# Flavobacterium johnsoniae Fjoh_4672 RagB/SusD domain protein

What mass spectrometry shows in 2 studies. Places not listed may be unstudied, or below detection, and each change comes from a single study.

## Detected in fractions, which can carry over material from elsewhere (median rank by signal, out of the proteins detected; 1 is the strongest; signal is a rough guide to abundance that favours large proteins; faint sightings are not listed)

• cultured cells, outer membrane; rank 440 of 1800 (1 study)

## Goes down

• outer membrane fraction of Flavobacterium johnsoniae UW101 grown in CYE medium | lolB1 deletion vs wild type | 6.4-fold (n=5)
• membranes of Flavobacterium johnsoniae UW101 bamA depletion strain grown in CYE medium | BamA depletion (aTC removed 6 h) vs BamA induced (with aTC) | 2.6-fold (n=3)